GATA2 – Endothelial transcription factor GATA-2 in Homo sapiens [P23769]

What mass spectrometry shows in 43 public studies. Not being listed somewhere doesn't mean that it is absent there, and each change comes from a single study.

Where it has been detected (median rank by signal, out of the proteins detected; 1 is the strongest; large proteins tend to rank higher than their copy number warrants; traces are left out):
skin-derived mast cells | #910 of 4100 (1 study)
hESC-derived organoids | #1700 of 7200 (1 study)
BE(2)-C cells | #2300 of 5400 (2 studies, 2000 to 2600)
SH-SY5Y cells | #3000 of 7300 (10 studies, middle half 2400 to 3700)
NBL-S cells | #2400 of 3900 (1 study)
KCNR cells | #3700 of 8700 (1 study)
BeWo b30 cells | #2600 of 4000 (1 study)
SK-N-BE(2)-C cells | #2900 of 4700 (1 study)
MAST109 cells | #4100 of 8700 (1 study)
22Rv1 cells | #3900 of 7300 (1 study)
HEL92.1.7 cells | #3800 of 5800 (1 study)
CD34+ hematopoietic stem/progenitor cells | #4200 of 7000 (1 study)
UT-7 cells | #3900 of 5900 (1 study)
SK-N-BE(2) cells | #4200 of 6600 (2 studies, 3400 to 5000)
KG-1 cells | #4000 of 6000 (1 study)
iPSC-derived cardiomyocytes | #5600 of 11000 (1 study)
K562 cells | #4700 of 7500 (5 studies, 1900 to 5100)
embryoid bodies | #5100 of 8900 (1 study)
prostate cancer cells | #5400 of 9600 (1 study)
KBM-7 cells | #4800 of 7500 (1 study)
LNCaP cells | #5700 of 8800 (1 study)

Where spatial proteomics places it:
nucleus, including speckles | MCF7 cells

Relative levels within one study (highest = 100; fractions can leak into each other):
SK-BR-3 cells 100, HCC70 cells 40, MCF7 cells 36, HCC1937 cells 25, down to HCC1187 cells 9
SUM185PE cells 100, HCC1937 cells 45, HCC2157 cells 41, MDA-MB-453 cells 37, down to HCC1599 cells 25
SH-SY5Y cells 100, NBL-S cells 70, NLF cells 42

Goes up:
embryoid bodies differentiated from human HS980 embryonic stem cells vs human HS980 embryonic stem cells; embryoid body differentiation vs undifferentiated stem cells: 3.6x (n=3)
human HEK293T cells; MG132 vs DMSO in complete medium: 3x (n=4)
human HEK293T cells; MLN4924 vs DMSO in complete medium: 1.8x (n=4)
human HEK293T cells; MG132 vs DMSO in cysteine-free medium: 4.2x (n=4)
human HL-60 clone 15 cells; sodium butyrate plus IL-5 (5 days) vs undifferentiated: 2.7x (n=4)
human HT-1080 fibrosarcoma cells; elesclomol with CuCl2 vs vehicle (DMSO): 2.2x (n=3)

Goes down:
human fibroblast cells; Sendai virus (8 h) vs uninfected: 1.3x (n=2)
human HEK293T cells; chronic heat stress 39 °C for 4 days vs 37 °C, Hsp90β knockout: 2.6x (n=3)
human HEK293T cells; 10-fold excess cysteine vs complete medium (24 h): 1.8x (n=4)
human JMSU1 bladder cancer cells; erdafitinib-resistant vs parental: 1.7x (n=3)
human LNCaP cells; compound T (48 h) vs DMSO: 4.1x (n=3)
human NCI-H660 cells; compound T (48 h) vs DMSO: 1.8x (n=3)
human PANC-1 pancreatic carcinoma cells; vvDD-IL2 vaccinia virus infection vs mock: 1.4x (n=4)
human SH-SY5Y neuroblastoma cells; differentiated vs undifferentiated, wild type: quantified only in Undiff WT (n=3)
human SH-SY5Y neuroblastoma cells; FT671 vs DMSO, undifferentiated: 2.9x (n=3)
human SH-SY5Y neuroblastoma cells; retinoic acid then retinoic acid plus TPA in 10% FBS for 6 days vs undifferentiated: 1.6x (n=3)
human SH-SY5Y neuroblastoma cells; retinoic acid then retinoic acid plus TPA in 3% FBS for 6 days vs undifferentiated: 1.8x (n=3)
human SK-N-BE2 neuroblastoma cells; VZV infection (48 h) vs uninfected: 1.8x (n=12)
human VCaP prostate cancer cells after 2 days in hormone-deprived medium; 1 nM R1881 for 14 h vs DMSO: 1.7x (n=3)

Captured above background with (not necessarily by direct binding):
streptavidin pull-downs of biotinylated proteins from human HEK293T cells expressing miniTurbo fusions; MAFG miniTurbo pull-down (DMSO) vs NLS-miniTurbo control: quantified only in MAFG DMSO (n=2)
streptavidin pull-downs of BioID fusions from human LNCaP cells; FOXA1-BioID vs GFP-BioID: 10x (n=3)

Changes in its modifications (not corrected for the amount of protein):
S192 phosphorylation (P23769): human RPE-1 retinal pigment epithelial cells; DYRK1A(WT)-SFB overexpression vs parental: 1.4x lower (n=4)
S192 phosphorylation (P23769): human RPE-1 retinal pigment epithelial cells; kinase-dead DYRK1A(K188R)-SFB vs wild-type DYRK1A-SFB overexpression: 1.6x higher (n=4)
S192 phosphorylation (P23769): human skin-derived mast cells cultured from skin; SCF (30 min) vs untreated: 2x lower (n=3)
S192 phosphorylation (P23769): human skin-derived mast cells cultured from foreskin tissue; SCF (30 min) vs untreated: 2x lower (n=3)
S220 phosphorylation (P23769): human HaCaT cells; 10% serum (10 min) vs untreated: 24x higher (n=4)
S73 phosphorylation (P23769): human skin-derived mast cells cultured from skin; SCF (30 min) vs untreated: 5.8x lower (n=3)
S73 phosphorylation (P23769): human skin-derived mast cells cultured from foreskin tissue; SCF (30 min) vs untreated: 5.8x lower (n=3)
T188 phosphorylation (P23769): human PANC-1 pancreatic carcinoma cells; vvDD-IL2 vaccinia virus infection vs mock: 2x lower (n=4)